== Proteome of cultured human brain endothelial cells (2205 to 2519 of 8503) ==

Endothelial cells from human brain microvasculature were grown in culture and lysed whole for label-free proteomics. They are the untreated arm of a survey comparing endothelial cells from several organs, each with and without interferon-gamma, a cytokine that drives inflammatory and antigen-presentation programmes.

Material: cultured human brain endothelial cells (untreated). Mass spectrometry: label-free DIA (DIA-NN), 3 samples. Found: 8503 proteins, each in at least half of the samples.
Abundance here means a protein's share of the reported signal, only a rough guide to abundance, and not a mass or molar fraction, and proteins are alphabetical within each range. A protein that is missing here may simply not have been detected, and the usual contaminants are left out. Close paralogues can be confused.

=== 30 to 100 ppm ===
* Multidrug resistance-associated protein 1 (ABCC1) [P33527]
* ATP-binding cassette sub-family D member 3 (ABCD3) [P28288]
* Abl interactor 1 (ABI1) [Q8IZP0]
* Acyl-coenzyme A thioesterase 13 (ACOT13) [Q9NPJ3]
* Actin, alpha skeletal muscle (ACTA1) [P68133]
* Disintegrin and metalloproteinase domain-containing protein 9 (ADAM9) [Q13443]
* Acireductone dioxygenase (ADI1) [Q9BV57]
* ADP-dependent glucokinase (ADPGK) [Q9BRR6]
* ADP-ribosylhydrolase ARH3 (ADPRS) [Q9NX46]
* Mitochondrial inner membrane m-AAA protease component AFG3L2 (AFG3L2) [Q9Y4W6]
* Protein argonaute-2 (AGO2) [Q9UKV8]
* Agrin (AGRN) [O00468]
* Proline-rich AKT1 substrate 1 (AKT1S1) [Q96B36]
* CD166 antigen (ALCAM) [Q13740]
* Retinal dehydrogenase 2 (ALDH1A2) [O94788]
* Aldehyde dehydrogenase X, mitochondrial (ALDH1B1) [P30837]
* Delta-1-pyrroline-5-carboxylate dehydrogenase, mitochondrial (ALDH4A1) [P30038]
* Methylthioribulose-1-phosphate dehydratase (APIP) [Q96GX9]
* ADP-ribosylation factor GTPase-activating protein 2 (ARFGAP2) [Q8N6H7]
* Rho GTPase-activating protein 29 (ARHGAP29) [Q52LW3]
* Rho guanine nucleotide exchange factor 2 (ARHGEF2) [Q92974]
* Argininosuccinate lyase (ASL) [P04424]
* Probable bifunctional dTTP/UTP pyrophosphatase/methyltransferase protein (ASMTL) [O95671]
* Ubiquitin-like-conjugating enzyme ATG3 (ATG3) [Q9NT62]
* Ubiquitin-like modifier-activating enzyme ATG7 (ATG7) [O95352]
* Serine-protein kinase ATM (ATM) [Q13315]
* V-type proton ATPase subunit H (ATP6V1H) [Q9UI12]
* BRCA2 and CDKN1A-interacting protein (BCCIP) [Q9P287]
* Protein bicaudal D homolog 2 (BICD2) [Q8TD16]
* Cytoplasmic tyrosine-protein kinase BMX (BMX) [P51813]
* Protein BRICK1 (BRK1) [Q8WUW1]
* Bystin (BYSL) [Q13895]
* Protein C10 (C12orf57) [Q99622]
* Probable cysteine--tRNA ligase, mitochondrial (CARS2) [Q9HA77]
* Coiled-coil domain-containing protein 93 (CCDC93) [Q567U6]
* Copper chaperone for superoxide dismutase (CCS) [O14618]
* Translation initiation factor eIF2 assembly protein (CDC123) [O75794]
* Cdc42 effector protein 2 (CDC42EP2) [O14613]
* Parafibromin (CDC73) [Q6P1J9]
* Cyclin-dependent kinase 11B (CDK11B/CDK11A) [P21127]
* Centrin-2 (CETN2) [P41208]
* Cilia- and flagella-associated protein 20 (CFAP20) [Q9Y6A4]
* Protein cholesin (CHLSN) [Q9BRJ6]
* Charged multivesicular body protein 1b (CHMP1B) [Q7LBR1]
* Charged multivesicular body protein 4a (CHMP4A) [Q9BY43]
* Chromatin accessibility complex protein 1 (CHRAC1) [Q9NRG0]
* ATP-dependent Clp protease proteolytic subunit, mitochondrial (CLPP) [Q16740]
* Clustered mitochondria protein homolog (CLUH) [O75153]
* COX assembly mitochondrial protein homolog (CMC1) [Q7Z7K0]
* CCR4-NOT transcription complex subunit 2 (CNOT2) [Q9NZN8]
* CCR4-NOT transcription complex subunit 3 (CNOT3) [O75175]
* Cytochrome c oxidase assembly factor 4 homolog, mitochondrial (COA4) [Q9NYJ1]
* Carboxypeptidase D (CPD) [O75976]
* Cleavage and polyadenylation specificity factor subunit 3 (CPSF3) [Q9UKF6]
* Lambda-crystallin homolog (CRYL1) [Q9Y2S2]
* Casein kinase II subunit alpha' (CSNK2A2) [P19784]
* C-terminal-binding protein 1 (CTBP1) [Q13363]
* C-X-C motif chemokine 11 (CXCL11) [O14625]
* Cytochrome b5 (CYB5A) [P00167]
* NADH-cytochrome b5 reductase 1 (CYB5R1) [Q9UHQ9]
* CYFIP-related Rac1 interactor A (CYRIA) [Q9H0Q0]
* Aspartate--tRNA ligase, mitochondrial (DARS2) [Q6PI48]
* Dynactin subunit 4 (DCTN4) [Q9UJW0]
* ATP-dependent RNA helicase DDX24 (DDX24) [Q9GZR7]
* Probable ATP-dependent RNA helicase DDX27 (DDX27) [Q96GQ7]
* ATP-dependent RNA helicase DDX54 (DDX54) [Q8TDD1]
* DNA fragmentation factor subunit alpha (DFFA) [O00273]
* Delta(24)-sterol reductase (DHCR24) [Q15392]
* 7-dehydrocholesterol reductase (DHCR7) [Q9UBM7]
* Dehydrogenase/reductase SDR family member 7 (DHRS7) [Q9Y394]
* ATP-dependent RNA helicase DHX30 (DHX30) [Q7L2E3]
* Dynein axonemal heavy chain 9 (DNAH9) [Q9NYC9]
* DnaJ homolog subfamily A member 3, mitochondrial (DNAJA3) [Q96EY1]
* DnaJ homolog subfamily C member 7 (DNAJC7) [Q99615]
* Deoxyribonuclease-2-alpha (DNASE2) [O00115]
* Dedicator of cytokinesis protein 4 (DOCK4) [Q8N1I0]
* Dedicator of cytokinesis protein 7 (DOCK7) [Q96N67]
* Protein dpy-30 homolog (DPY30) [Q9C005]
* Dual specificity protein phosphatase 3 (DUSP3) [P51452]
* Dynein light chain Tctex-type 1 (DYNLT1) [P63172]
* Probable rRNA-processing protein EBP2 (EBNA1BP2) [Q99848]
* Protein ecdysoneless homolog (ECD) [O95905]
* Enoyl-CoA delta isomerase 1, mitochondrial (ECI1) [P42126]
* Eukaryotic translation initiation factor 1b (EIF1B/EIF1) [O60739]
* Interferon-induced, double-stranded RNA-activated protein kinase (EIF2AK2) [P19525]
* Translation initiation factor eIF2B subunit alpha (EIF2B1) [Q14232]
* Translation initiation factor eIF2B subunit beta (EIF2B2) [P49770]
* Translation initiation factor eIF2B subunit delta (EIF2B4) [Q9UI10]
* Translation initiation factor eIF2B subunit epsilon (EIF2B5) [Q13144]
* Eukaryotic translation initiation factor 4E type 2 (EIF4E2) [O60573]
* ER membrane protein complex subunit 1 (EMC1) [Q8N766]
* ER membrane protein complex subunit 4 (EMC4) [Q5J8M3]
* ER membrane protein complex subunit 8 (EMC8) [O43402]
* Endonuclease domain-containing 1 protein (ENDOD1) [O94919]
* Epidermal growth factor receptor substrate 15 (EPS15) [P42566]
* Exocyst complex component 3 (EXOC3) [O60645]
* Fumarylacetoacetase (FAH) [P16930]
* Oxaloacetate tautomerase FAHD2B, mitochondrial (FAHD2B/FAHD2A) [Q6P2I3]
* Uncharacterized protein FAM241A (FAM241A) [Q8N8J7]
* Protein FAM3C (FAM3C) [Q92520]
* Protein FAM50A (FAM50A) [Q14320]
* RNA 2'-O-methyltransferase FBLL1 (FBLL1/FBL) [A6NHQ2]
* Four and a half LIM domains protein 3 (FHL3) [Q13643]
* Peptidyl-prolyl cis-trans isomerase FKBP11 (FKBP11) [Q9NYL4]
* Friend leukemia integration 1 transcription factor (FLI1) [Q01543]
* Protein farnesyltransferase/geranylgeranyltransferase type-1 subunit alpha (FNTA) [P49354]
* Focadhesin (FOCAD) [Q5VW36]
* Protein furry homolog-like (FRYL) [O94915]
* FYVE and coiled-coil domain-containing protein 1 (FYCO1) [Q9BQS8]
* Gamma-aminobutyric acid receptor-associated protein-like 2 (GABARAPL2) [P60520]
* Guanidinoacetate N-methyltransferase (GAMT) [Q14353]
* Golgi-specific brefeldin A-resistance guanine nucleotide exchange factor 1 (GBF1) [Q92538]
* Glycine cleavage system H protein, mitochondrial (GCSH) [P23434]
* Gem-associated protein 5 (GEMIN5) [Q8TEQ6]
* GRB10-interacting GYF protein 2 (GIGYF2) [Q6Y7W6]
* GTPase IMAP family member 1 (GIMAP1) [Q8WWP7]
* GTPase IMAP family member 7 (GIMAP7) [Q8NHV1]
* GTPase IMAP family member 8 (GIMAP8) [Q8ND71]
* ARF GTPase-activating protein GIT1 (GIT1) [Q9Y2X7]
* GMP reductase 2 (GMPR2) [Q9P2T1]
* Glucosamine 6-phosphate N-acetyltransferase (GNPNAT1) [Q96EK6]
* Growth factor receptor-bound protein 10 (GRB10) [Q13322]
* Translation factor GUF1, mitochondrial (GUF1) [Q8N442]
* Beta-glucuronidase (GUSB) [P08236]
* Hepatoma-derived growth factor-related protein 3 (HDGFL3) [Q9Y3E1]
* E3 ubiquitin-protein ligase HECTD3 (HECTD3) [Q5T447]
* 3-hydroxyisobutyrate dehydrogenase, mitochondrial (HIBADH) [P31937]
* Hexokinase-2 (HK2) [P52789]
* Hydroxysteroid dehydrogenase-like protein 2 (HSDL2) [Q6YN16]
* Iron-sulfur cluster assembly factor IBA57, mitochondrial (IBA57) [Q5T440]
* Immunoglobulin-binding protein 1 (IGBP1) [P78318]
* Protein Red (IK) [Q13123]
* U3 small nucleolar ribonucleoprotein protein IMP4 (IMP4) [Q96G21]
* Inosine-5'-monophosphate dehydrogenase 1 (IMPDH1) [P20839]
* Integrator complex subunit 1 (INTS1) [Q8N201]
* Ras GTPase-activating-like protein IQGAP2 (IQGAP2) [Q13576]
* 3-ketodihydrosphingosine reductase (KDSR) [Q06136]
* Kinesin-like protein KIF18B (KIF18B) [Q86Y91]
* KIF-binding protein (KIFBP) [Q96EK5]
* Ragulator complex protein LAMTOR3 (LAMTOR3) [Q9UHA4]
* Leucyl-cystinyl aminopeptidase (LNPEP) [Q9UIQ6]
* Alpha-2-macroglobulin receptor-associated protein (LRPAP1) [P30533]
* Leucine-rich repeat-containing protein 17 (LRRC17) [Q8N6Y2]
* Leucine-rich repeat-containing protein 57 (LRRC57) [Q8N9N7]
* Volume-regulated anion channel subunit LRRC8A (LRRC8A) [Q8IWT6]
* Protein LSM14 homolog A (LSM14A) [Q8ND56]
* Lymphatic vessel endothelial hyaluronic acid receptor 1 (LYVE1) [Q9Y5Y7]
* Dual specificity mitogen-activated protein kinase kinase 2 (MAP2K2) [P36507]
* MAP7 domain-containing protein 1 (MAP7D1) [Q3KQU3]
* Mitogen-activated protein kinase 14 (MAPK14) [Q16539]
* Multiple coagulation factor deficiency protein 2 (MCFD2) [Q8NI22]
* NADP-dependent malic enzyme (ME1) [P48163]
* LRP chaperone MESD (MESD) [Q14696]
* tRNA (guanine-N(7)-)-methyltransferase (METTL1) [Q9UBP6]
* Major facilitator superfamily domain-containing protein 10 (MFSD10) [Q14728]
* MICOS complex subunit MIC13 (MICOS13) [Q5XKP0]
* Migration and invasion enhancer 1 (MIEN1) [Q9BRT3]
* Interstitial collagenase (MMP1) [P03956]
* MMS19 nucleotide excision repair protein homolog (MMS19) [Q96T76]
* Helicase MOV-10 (MOV10) [Q9HCE1]
* Large ribosomal subunit protein uL1m (MRPL1) [Q9BYD6]
* Large ribosomal subunit protein uL13m (MRPL13) [Q9BYD1]
* Large ribosomal subunit protein uL16m (MRPL16) [Q9NX20]
* Large ribosomal subunit protein bL19m (MRPL19) [P49406]
* Large ribosomal subunit protein uL23m (MRPL23) [Q16540]
* Large ribosomal subunit protein mL43 (MRPL43) [Q8N983]
* Large ribosomal subunit protein mL46 (MRPL46) [Q9H2W6]
* Large ribosomal subunit protein mL54 (MRPL54) [Q6P161]
* Large ribosomal subunit protein mL55 (MRPL55) [Q7Z7F7]
* Small ribosomal subunit protein uS2m (MRPS2) [Q9Y399]
* Small ribosomal subunit protein mS22 (MRPS22) [P82650]
* Small ribosomal subunit protein mS25 (MRPS25) [P82663]
* Small ribosomal subunit protein bS1m (MRPS28) [Q9Y2Q9]
* Small ribosomal subunit protein uS7m (MRPS7) [Q9Y2R9]
* Bifunctional methylenetetrahydrofolate dehydrogenase/cyclohydrolase, mitochondrial (MTHFD2) [P13995]
* Myotubularin-related protein 12 (MTMR12) [Q9C0I1]
* Unconventional myosin-Vb (MYO5B/MYO5A) [Q9ULV0]
* N-alpha-acetyltransferase 50 (NAA50) [Q9GZZ1]
* Alpha-N-acetylglucosaminidase (NAGLU) [P54802]
* Gamma-soluble NSF attachment protein (NAPG) [Q99747]
* Condensin complex subunit 3 (NCAPG) [Q9BPX3]
* Condensin complex subunit 2 (NCAPH) [Q15003]
* Nuclear cap-binding protein subunit 2 (NCBP2) [P52298]
* NADH dehydrogenase [ubiquinone] 1 alpha subcomplex subunit 6 (NDUFA6) [P56556]
* NADH dehydrogenase [ubiquinone] 1 alpha subcomplex subunit 7 (NDUFA7) [O95182]
* NADH dehydrogenase [ubiquinone] iron-sulfur protein 5 (NDUFS5) [O43920]
* NADH dehydrogenase [ubiquinone] iron-sulfur protein 6, mitochondrial (NDUFS6) [O75380]
* Ribosome quality control complex subunit NEMF (NEMF) [O60524]
* U3 small nucleolar RNA-associated protein NOL7 (NOL7) [Q9UMY1]
* Nitric oxide synthase-interacting protein (NOSIP) [Q9Y314]
* Ribosome biogenesis protein NSA2 homolog (NSA2) [O95478]
* 5'-nucleotidase domain-containing protein 2 (NT5DC2) [Q9H857]
* Bis(5'-nucleosyl)-tetraphosphatase [asymmetrical] (NUDT2) [P50583]
* Nuclear pore complex protein Nup153 (NUP153) [P49790]
* Nuclear pore complex protein Nup160 (NUP160) [Q12769]
* Nucleoporin NUP188 (NUP188) [Q5SRE5]
* Nuclear pore complex protein Nup88 (NUP88) [Q99567]
* Nuclear valosin-containing protein-like (NVL) [O15381]
* Nucleoredoxin (NXN) [Q6DKJ4]
* OCIA domain-containing protein 2 (OCIAD2) [Q56VL3]
* Opioid growth factor receptor (OGFR) [Q9NZT2]
* Endoplasmic reticulum protein SC65 (P3H4) [Q92791]
* Proton-activated chloride channel (PACC1) [Q9H813]
* PRKC apoptosis WT1 regulator protein (PAWR) [Q96IZ0]
* Protocadherin-1 (PCDH1) [Q08174]
* Peflin (PEF1) [Q9UBV8]
* Phosphatidylinositol-binding clathrin assembly protein (PICALM) [Q13492]
* Phosphatidylinositol 5-phosphate 4-kinase type-2 gamma (PIP4K2C) [Q8TBX8]
* Phospholipase A-2-activating protein (PLAA) [Q9Y263]
* Phospholipid phosphatase 3 (PLPP3) [O14495]
* Mitochondrial-processing peptidase subunit alpha (PMPCA) [Q10713]
* Mitochondrial-processing peptidase subunit beta (PMPCB) [O75439]
* DNA-directed RNA polymerase II subunit RPB4 (POLR2D) [O15514]
* DNA-directed RNA polymerases I, II, and III subunit RPABC1 (POLR2E) [P19388]
* DNA-directed RNA polymerases I, II, and III subunit RPABC5 (POLR2L) [P62875]
* Ribonucleases P/MRP protein subunit POP1 (POP1) [Q99575]
* Liprin-beta-1 (PPFIBP1) [Q86W92]
* Serine/threonine-protein phosphatase 6 catalytic subunit (PPP6C) [O00743]
* Serine/threonine-protein phosphatase 6 regulatory subunit 3 (PPP6R3) [Q5H9R7]
* 5'-AMP-activated protein kinase catalytic subunit alpha-1 (PRKAA1) [Q13131]
* cAMP-dependent protein kinase type II-beta regulatory subunit (PRKAR2B) [P31323]
* Serine/threonine-protein kinase D2 (PRKD2) [Q9BZL6]
* U4/U6 small nuclear ribonucleoprotein Prp4 (PRPF4) [O43172]
* Phosphoserine phosphatase (PSPH) [P78330]
* Tyrosine-protein phosphatase non-receptor type 12 (PTPN12) [Q05209]
* Peptidyl-tRNA hydrolase 2, mitochondrial (PTRH2) [Q9Y3E5]
* Periodic tryptophan protein 1 homolog (PWP1) [Q13610]
* Apoptosis-associated speck-like protein containing a CARD (PYCARD) [Q9ULZ3]
* Queuine tRNA-ribosyltransferase catalytic subunit 1 (QTRT1) [Q9BXR0]
* Ras-related protein Rab-21 (RAB21) [Q9UL25]
* Ras-related protein Rab-33B (RAB33B) [Q9H082]
* Rab3 GTPase-activating protein non-catalytic subunit (RAB3GAP2) [Q9H2M9]
* mRNA export factor RAE1 (RAE1) [P78406]
* Ran-binding protein 3 (RANBP3) [Q9H6Z4]
* Ribonucleoprotein PTB-binding 1 (RAVER1) [Q8IY67]
* RNA-binding motif, single-stranded-interacting protein 2 (RBMS2) [Q15434]
* RNA 3'-terminal phosphate cyclase-like protein (RCL1) [Q9Y2P8]
* Reticulocalbin-2 (RCN2) [Q14257]
* Retinol dehydrogenase 11 (RDH11) [Q8TC12]
* Protein XRP2 (RP2) [O75695]
* Replication protein A 14 kDa subunit (RPA3) [P35244]
* Ribosomal protein uL30-like (RPL7L1) [Q6DKI1]
* Small ribosomal subunit protein eS4, Y isoform 2 (RPS4Y2) [Q8TD47]
* Ras-related GTP-binding protein C (RRAGC) [Q9HB90]
* Ribosomal RNA processing protein 1 homolog A (RRP1) [P56182]
* RUN and FYVE domain-containing protein 1 (RUFY1) [Q96T51]
* Sphingosine 1-phosphate receptor 1 (S1PR1) [P21453]
* Scaffold attachment factor B2 (SAFB2) [Q14151]
* Deoxynucleoside triphosphate triphosphohydrolase SAMHD1 (SAMHD1) [Q9Y3Z3]
* U4/U6.U5 tri-snRNP-associated protein 1 (SART1) [O43290]
* Secretory carrier-associated membrane protein 1 (SCAMP1) [O15126]
* Secretory carrier-associated membrane protein 2 (SCAMP2) [O15127]
* Sec1 family domain-containing protein 1 (SCFD1) [Q8WVM8]
* Retinoid-inducible serine carboxypeptidase (SCPEP1) [Q9HB40]
* 45 kDa calcium-binding protein (SDF4) [Q9BRK5]
* Protein transport protein Sec24B (SEC24B) [O95487]
* Selenoprotein N (SELENON) [Q9NZV5]
* Superkiller complex protein 2 (SKIC2) [Q15477]
* SWI/SNF-related matrix-associated actin-dependent regulator of chromatin subfamily A member 5 (SMARCA5) [O60264]
* Structural maintenance of chromosomes protein 2 (SMC2) [O95347]
* SNF-related serine/threonine-protein kinase (SNRK) [Q9NRH2]
* Sorbin and SH3 domain-containing protein 2 (SORBS2) [O94875]
* Sepiapterin reductase (SPR) [P35270]
* Signal recognition particle subunit SRP54 (SRP54) [P61011]
* SRSF protein kinase 1 (SRPK1) [Q96SB4]
* Striatin (STRN) [O43815]
* Extracellular sulfatase Sulf-2 (SULF2) [Q8IWU5]
* Sulfotransferase 1A1 (SULT1A1) [P50225]
* Transcription elongation factor SPT4 (SUPT4H1) [P63272]
* Synaptojanin-2-binding protein (SYNJ2BP) [P57105]
* Synemin (SYNM) [O15061]
* Synaptopodin (SYNPO) [Q8N3V7]
* TRPM8 channel-associated factor 2 (TCAF2) [A6NFQ2]
* Transcription elongation factor A protein-like 1 (TCEAL1) [Q15170]
* Treacle protein (TCOF1) [Q13428]
* Trans-Golgi network integral membrane protein 2 (TGOLN2) [O43493]
* Protein THEM6 (THEM6) [Q8WUY1]
* THUMP domain-containing protein 1 (THUMPD1) [Q9NXG2]
* Mitochondrial import inner membrane translocase subunit TIM50 (TIMM50) [Q3ZCQ8]
* Mitochondrial import inner membrane translocase subunit Tim8 A (TIMM8A) [O60220]
* Transketolase-like protein 2 (TKTL2) [Q9H0I9]
* Transmembrane emp24 domain-containing protein 1 (TMED1) [Q13445]
* Transmembrane emp24 domain-containing protein 3 (TMED3) [Q9Y3Q3]
* Transmembrane emp24 domain-containing protein 7 (TMED7) [Q9Y3B3]
* Transmembrane protein 11, mitochondrial (TMEM11) [P17152]
* Transmembrane protein 263 (TMEM263) [Q8WUH6]
* Sigma intracellular receptor 2 (TMEM97) [Q5BJF2]
* Lamina-associated polypeptide 2, isoform alpha (TMPO) [P42166]
* Thioredoxin-related transmembrane protein 4 (TMX4) [Q9H1E5]
* DNA topoisomerase 2-beta (TOP2B) [Q02880]
* tRNA methyltransferase 10 homolog C (TRMT10C) [Q7L0Y3]
* Transient receptor potential cation channel subfamily V member 2 (TRPV2) [Q9Y5S1]
* Tumor susceptibility gene 101 protein (TSG101) [Q99816]
* U2 snRNP-associated SURP motif-containing protein (U2SURP) [O15042]
* Ubiquitin-conjugating enzyme E2 H (UBE2H) [P62256]
* Ubiquitin-conjugating enzyme E2 R2 (UBE2R2) [Q712K3]
* Ubiquitin domain-containing protein 2 (UBTD2/UBTD1) [Q8WUN7]
* E3 UFM1-protein ligase 1 (UFL1) [O94874]
* E3 ubiquitin-protein ligase UHRF1 (UHRF1) [Q96T88]
* Cytochrome b-c1 complex subunit 7 (UQCRB) [P14927]
* Ubiquitin-related modifier 1 (URM1) [Q9BTM9]
* USP6 N-terminal-like protein (USP6NL) [Q92738]
* U3 small nucleolar RNA-associated protein 15 homolog (UTP15) [Q8TED0]
* Protein VAC14 homolog (VAC14) [Q08AM6]
* Vacuolar protein sorting-associated protein 18 homolog (VPS18) [Q9P253]
* Vacuolar protein-sorting-associated protein 25 (VPS25) [Q9BRG1]
* VPS35 endosomal protein-sorting factor-like (VPS35L) [Q7Z3J2]
* WW domain-binding protein 11 (WBP11) [Q9Y2W2]
* WD repeat-containing protein 36 (WDR36) [Q8NI36]
* WD repeat-containing protein 43 (WDR43) [Q15061]
* Serine/threonine-protein kinase WNK1 (WNK1) [Q9H4A3]
* Xyloside xylosyltransferase 1 (XXYLT1) [Q8NBI6]
* Tyrosine--tRNA ligase, mitochondrial (YARS2) [Q9Y2Z4]
* Protein YIPF5 (YIPF5) [Q969M3]
* E3 ubiquitin-protein ligase ZNF598 (ZNF598) [Q86UK7]